Title: gzl E3 ubiquitin-protein ligase Godzilla, Drosophila melanogaster [Q9VI20]

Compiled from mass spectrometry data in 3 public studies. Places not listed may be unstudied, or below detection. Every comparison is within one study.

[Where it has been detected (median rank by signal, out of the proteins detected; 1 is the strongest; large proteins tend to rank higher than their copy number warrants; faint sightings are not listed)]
- testis  #3600 of 5700 (1 study)
- prepupa  #4500 of 6900 (1 study)

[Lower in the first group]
- P. entomophila infection (16 h) vs uninfected, in dissected guts of adult male Drosophila melanogaster: 1.7x (n=5)
- P. entomophila infection (16 h) vs uninfected, in dissected guts of adult female Drosophila melanogaster: 1.8x (n=5)